## NIFS1, Cysteine desulfurase, mitochondrial, Arabidopsis thaliana

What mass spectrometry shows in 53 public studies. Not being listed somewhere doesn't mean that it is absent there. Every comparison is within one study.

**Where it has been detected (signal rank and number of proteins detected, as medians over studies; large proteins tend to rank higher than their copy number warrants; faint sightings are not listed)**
* embryo; #260 of 1900 (1 study)
* cell suspension culture; #690 of 4800 (1 study)
* cultured cells; #760 of 5100 (2 studies, 370 to 1200)
* seed; #930 of 4400 (2 studies, 700 to 1200)
* mature pollen; #870 of 3700 (1 study)
* root; #1800 of 5700 (6 studies, 1200 to 4100)
* dry seed; #1300 of 2800 (1 study)
* seedling; #1600 of 4200 (18 studies, middle half 1000 to 2000)
* leaf; #1500 of 3200 (6 studies, 740 to 2300)
* leaf epidermis; #1700 of 3700 (1 study)
* shoot; #2000 of 4100 (4 studies, 1100 to 3200)
* leaf epidermis (Arabidopsis thaliana with Fusarium graminearum); #2000 of 3600 (1 study)
* whole plant; #2300 of 4600 (5 studies, 1400 to 6000)
* rosette; #2600 of 3800 (3 studies, 1100 to 2900)

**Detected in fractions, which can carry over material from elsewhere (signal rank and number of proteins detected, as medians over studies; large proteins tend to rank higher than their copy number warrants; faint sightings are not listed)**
* cell suspension culture, soluble fraction; #610 of 6000 (1 study)

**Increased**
* imbibed (48 h) vs freshly harvested seeds, polysomal fraction, in seeds of Arabidopsis thaliana accession Col-0: 4.1× (n=3)
* 150 mM NaCl for 2 days vs untreated, in Col-0, in seedlings of Arabidopsis thaliana Col-0: 2.1× (n=3)
* lincomycin vs untreated, in Col-0, in 6-day-old Arabidopsis thaliana Col-0 seedlings: 3.3× (n=3)
* lincomycin vs untreated, in gun1-102 mutant, in 6-day-old Arabidopsis thaliana gun1-102 mutant seedlings: 2.8× (n=3)

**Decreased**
* cold (5 °C, 7 days) at low light vs 20 °C at standard light, both with dexamethasone, in leaves of hydroponically grown Arabidopsis thaliana Col-0 wild-type plants: 2.1×
* 72 h white light vs 0 h (etiolated), in whole seedlings of Arabidopsis thaliana Col-0 grown 3 days in the dark: 2.3× (n=3)
* 96 h white light vs 0 h (etiolated), in whole seedlings of Arabidopsis thaliana Col-0 grown 3 days in the dark: 2× (n=3)

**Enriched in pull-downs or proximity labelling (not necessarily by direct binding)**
* SPL-GFP anti-GFP pull-down vs input, in anti-GFP pull-downs from nuclear extracts of induced inflorescences of Arabidopsis thaliana pSPL:SPL-GFP pAP1:AP1-GR ap1 cal plants at 9 days after induction vs nuclear extracts of induced inflorescences of Arabidopsis thaliana pSPL:SPL-GFP pAP1:AP1-GR ap1 cal plants at 9 days after induction: 6× (n=4)
* mtIF3-HA pull-down vs wild-type control pull-down, in anti-HA pull-downs from mitochondria purified from Arabidopsis thaliana: 6.5× (n=2)
* MTF BirA mitochondrial pull-down vs wild-type control pull-down, in streptavidin pull-downs of mitochondria from Arabidopsis thaliana root cell cultures: 2.4× (n=3)
* mRACE pull-down of MTF-labelled mitochondria vs wild-type negative control, root cultures, in mRACE affinity purifications from Arabidopsis thaliana root cultures: 2.8× (n=3)
* SWP73B-YFP pull-down vs YFP-only control, in anti-GFP pull-downs from three-week-old Arabidopsis thaliana plants: 2× (n=6)